== Proteome of normal-density blood neutrophils from patients with COVID-19 ARDS [1-342 of 4455] ==

Circulating neutrophils were isolated from patients with acute respiratory distress syndrome (ARDS) caused by SARS-CoV-2 infection, using dextran sedimentation and a Percoll gradient, and normal-density cells were analysed whole by label-free data-independent mass spectrometry. In severe COVID-19, neutrophils expand in the circulation and can become activated and degranulate in the bloodstream.

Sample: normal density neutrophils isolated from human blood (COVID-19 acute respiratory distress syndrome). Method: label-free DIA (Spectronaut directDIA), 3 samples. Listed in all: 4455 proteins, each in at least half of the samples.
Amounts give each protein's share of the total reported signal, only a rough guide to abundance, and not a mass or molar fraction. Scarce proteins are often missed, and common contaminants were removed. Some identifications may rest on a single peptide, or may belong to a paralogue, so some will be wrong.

LTF; 60000 ppm
MPO; 47000 ppm
H4C1; 44000 ppm
DEFA1; 36000 ppm
S100A9; 36000 ppm
ELANE; 34000 ppm
CTSG; 29000 ppm
S100A8; 29000 ppm
ACTB; 28000 ppm
H2BC21; 25000 ppm
H2AC11/H2AC12/H2AC14; 24000 ppm
GAPDH; 18000 ppm
PRTN3; 13000 ppm
MMP9; 12000 ppm
LYZ; 12000 ppm
VIM; 12000 ppm
IARS1; 11000 ppm
AZU1; 10000 ppm
MYH9; 10000 ppm
MNDA; 8200 ppm
H3C15; 8000 ppm
ANXA1; 7900 ppm
LCP1; 7900 ppm
H1-3; 7400 ppm
PKM; 7100 ppm
PFN1; 7100 ppm
LCN2; 6200 ppm
SERPINB1; 5600 ppm
H1-5; 5500 ppm
ENO1; 5500 ppm
TKT; 5200 ppm
ANXA3; 4900 ppm
HSPA1A/HSPA1B; 4300 ppm
FLNA; 4200 ppm
ACTN1; 4200 ppm
BPI; 4000 ppm
GSN; 3900 ppm
PGD; 3900 ppm
ITGAM; 3900 ppm
H2BC18; 3800 ppm
CORO1A; 3700 ppm
CFL1; 3400 ppm
GPI; 3200 ppm
PGK1; 3100 ppm
MMP8; 3000 ppm
ITGB2; 2900 ppm
ARHGDIB; 2800 ppm
ALDOA; 2800 ppm
POTEJ; 2800 ppm
TUBB4B; 2700 ppm
PPIA; 2600 ppm
P4HB; 2500 ppm
RNASE2; 2400 ppm
STOM; 2300 ppm
ACTBL2; 2300 ppm
MSN; 2200 ppm
CAP1; 2200 ppm
LDHA; 2200 ppm
TUBA1A; 2100 ppm
ANXA6; 2100 ppm
CTR9; 2100 ppm
HSPA8; 2100 ppm
GCA; 2000 ppm
CAT; 2000 ppm
TALDO1; 1900 ppm
UBA52; 1900 ppm
TLN1; 1900 ppm
G6PD; 1800 ppm
HSP90AB1; 1600 ppm
TPM3; 1600 ppm
RDX; 1600 ppm
HSPA5; 1600 ppm
RETN; 1600 ppm
H1-2; 1600 ppm
GSTP1; 1500 ppm
HP; 1500 ppm
H1-4; 1500 ppm
CAMP; 1400 ppm
PADI4; 1400 ppm
ACTR3; 1400 ppm
MACROH2A1; 1400 ppm
POTEF; 1400 ppm
PDIA3; 1400 ppm
PGLYRP1; 1400 ppm
CALR; 1400 ppm
APMAP; 1300 ppm
PGAM1; 1300 ppm
SYNE1; 1300 ppm
CYBB; 1300 ppm
TPI1; 1300 ppm
PXDN; 1300 ppm
IQGAP1; 1200 ppm
LTA4H; 1200 ppm
HSP90B1; 1200 ppm
HK3; 1200 ppm
HMGB1; 1200 ppm
EEF1A1; 1200 ppm
RAC1; 1200 ppm
ENO3; 1100 ppm
HSP90AA1; 1100 ppm
VAT1; 1100 ppm
GNAI2; 1100 ppm
RAC2; 1100 ppm
VCL; 1100 ppm
S100A12; 1000 ppm
ACTN4; 1000 ppm
CHP1; 1000 ppm
PTPRC; 1000 ppm
ACAT1; 1000 ppm
HMGB2; 990 ppm
PYGL; 980 ppm
SERPINA1; 970 ppm
LMAN1; 960 ppm
CLTC; 950 ppm
ACTG1; 950 ppm
NAMPT; 940 ppm
LMNB1; 940 ppm
CANX; 940 ppm
CAPZB; 930 ppm
HNRNPA2B1; 930 ppm
OLFM4; 920 ppm
FERMT3; 910 ppm
HNRNPU; 880 ppm
YWHAZ; 880 ppm
H2BC20P/H2BC19P; 870 ppm
ARPC1B; 840 ppm
DYSF; 830 ppm
ARPC2; 830 ppm
YWHAB; 820 ppm
ACTR2; 820 ppm
WDR1; 820 ppm
GDI2; 810 ppm
ATP5F1B; 810 ppm
SPTAN1; 810 ppm
PPIB; 780 ppm
PLBD1; 770 ppm
MYO1F; 740 ppm
CAPZA1; 730 ppm
BASP1; 730 ppm
RAB7A; 720 ppm
ARPC4; 720 ppm
ATP5F1A; 720 ppm
MYL12A; 710 ppm
NCF2; 710 ppm
RHOA; 700 ppm
HMGN2; 700 ppm
LSP1; 670 ppm
H2AC4/H2AC25; 670 ppm
ALB; 660 ppm
RAB27A; 650 ppm
H1-10; 650 ppm
TMSB4X; 640 ppm
SPTBN1; 640 ppm
ANXA11; 640 ppm
DEFA4; 630 ppm
CEACAM6; 630 ppm
KRT8; 610 ppm, detected in 2 of 3
CAPG; 610 ppm
ZYX; 610 ppm
TUBA4A; 610 ppm
GANAB; 610 ppm
CLIC1; 610 ppm
UBA1; 600 ppm
CLC; 600 ppm
EIF3A; 600 ppm
HNRNPK; 600 ppm
PRDX5; 600 ppm
CPNE3; 590 ppm
SQOR; 580 ppm
PLEC; 570 ppm
NCF1; 550 ppm
VASP; 550 ppm
CHIT1; 540 ppm
EFHD2; 530 ppm
EEF2; 530 ppm
CYBA; 530 ppm
LBR; 530 ppm
HSPD1; 530 ppm
CD177; 530 ppm
GNB2; 530 ppm
RAP1B; 520 ppm
FLOT2; 510 ppm
UGP2; 510 ppm
ACSL1; 500 ppm
HNRNPM; 500 ppm
PTPN6; 480 ppm
CEACAM8; 480 ppm
CDC42; 470 ppm
FLOT1; 470 ppm
ERP29; 470 ppm
VCP; 470 ppm
ANXA5; 470 ppm
PRKDC; 460 ppm
PNP; 460 ppm
MX1; 460 ppm
CAPN1; 460 ppm
HCLS1; 460 ppm
ARPC5; 460 ppm
CEACAM1; 450 ppm
PDIA6; 450 ppm
RAB11B; 450 ppm
H1-0; 450 ppm
FOLR3; 440 ppm
LASP1; 440 ppm
GSTO1; 440 ppm
AK2; 430 ppm
ARPC3; 430 ppm
RACK1; 430 ppm
H2AZ1/H2AZ2; 420 ppm
ACTA1; 420 ppm
ALOX5AP; 420 ppm
DYNC1H1; 420 ppm
EHD1; 420 ppm
ALOX5; 410 ppm
RAN; 410 ppm
GYG1; 400 ppm
DPYSL2; 400 ppm
HP1BP3; 400 ppm
IDH2; 400 ppm
TUBB3; 390 ppm
HNRNPA1; 390 ppm
RPN1; 390 ppm
LDHB; 390 ppm
ARF1; 390 ppm
NME2; 390 ppm
NFIC; 390 ppm
TUBB; 390 ppm
CYRIB; 380 ppm
DNAJC13; 370 ppm
ARHGDIA; 370 ppm
NCF4; 370 ppm
PRDX6; 370 ppm
HNRNPC; 370 ppm
RHOG; 360 ppm
CDA; 360 ppm
CTSD; 360 ppm
CYP4F3; 360 ppm
MDH2; 360 ppm
BST1; 350 ppm
XRCC6; 350 ppm
MYL6; 340 ppm
ARG1; 340 ppm
PADI2; 340 ppm
UNC13D; 340 ppm
CAPZA2; 330 ppm
PGM1; 330 ppm
FMNL1; 330 ppm
DOCK8; 330 ppm
ANXA4; 320 ppm
SERPINB8; 320 ppm
SOD2; 320 ppm
PRG3; 320 ppm
FKBP1A; 310 ppm
ADSS2; 310 ppm
ABCD3; 310 ppm
APOBR; 310 ppm
DNASE1L1; 310 ppm
MVP; 310 ppm
S100A6; 310 ppm
S100A4; 310 ppm
IFI16; 310 ppm
SERPINB10; 310 ppm
HCK; 310 ppm
CNN2; 310 ppm
PRDX3; 300 ppm
FGR; 300 ppm
ACLY; 300 ppm
MGAM; 300 ppm
PARK7; 300 ppm
TXN; 290 ppm
IQGAP2; 290 ppm
H2AC21; 290 ppm
PSME1; 290 ppm
PLIN3; 290 ppm
TMPO; 280 ppm
DBNL; 280 ppm
TAGLN2; 270 ppm
FTL; 270 ppm
HADHA; 270 ppm
CR1; 270 ppm
DEK; 270 ppm
SFPQ; 270 ppm
ATP2A3; 270 ppm
TOR1AIP1; 270 ppm
RNH1; 270 ppm
OAS3; 270 ppm
DOCK2; 260 ppm
EIF4A1; 260 ppm
CS; 260 ppm
STXBP2; 260 ppm
GMFG; 260 ppm
SLC25A6; 250 ppm
ARHGEF11; 250 ppm
PDCD6IP; 250 ppm
ITGAX; 250 ppm
XRCC5; 250 ppm
S100A11; 240 ppm
SYK; 240 ppm
KPNB1; 240 ppm
NAGK; 240 ppm
STAT1; 240 ppm
SERPINA3; 240 ppm
CHI3L1; 240 ppm
TPP1; 230 ppm
HDGF; 230 ppm
VNN2; 230 ppm
FLNB; 230 ppm
DDX39A; 230 ppm
MDH1; 230 ppm
RTN3; 230 ppm
HSD17B11; 230 ppm
EEF1G; 220 ppm
PRKCD; 220 ppm
DHX9; 220 ppm
PYGB; 220 ppm
ATP6V1B2; 220 ppm
H3C1; 220 ppm
YWHAH; 220 ppm
CTSC; 220 ppm
HNRNPL; 220 ppm
EHD3; 210 ppm
HNRNPA3; 210 ppm
GRB2; 210 ppm
GLIPR2; 210 ppm
ANP32A; 210 ppm
BIN2; 210 ppm
DNM2; 210 ppm
RAB13; 210 ppm
STMN1; 210 ppm
RTN4; 210 ppm
ARHGEF1; 210 ppm
HNRNPD; 210 ppm
COPA; 210 ppm
FCN1; 210 ppm
OSTF1; 210 ppm
CCT8; 200 ppm
ARL3; 200 ppm
GRN; 200 ppm
HADHB; 200 ppm
RAB10; 200 ppm
NAPA; 200 ppm
ANPEP; 200 ppm

Azurophil and specific granule proteins dominate, led by lactotransferrin, myeloperoxidase, defensin 1, elastase and cathepsin G, with neutrophil collagenase and matrix metalloproteinase-9 also high, and calprotectin subunits close behind. Eosinophil peroxidase, bone marrow proteoglycan (major basic protein) and eosinophil cationic protein indicate that eosinophils, which sediment with neutrophils on Percoll gradients, contribute to the preparation. Integrin alpha-M and beta-2, the two chains of the Mac-1 complex, are both among the more abundant proteins.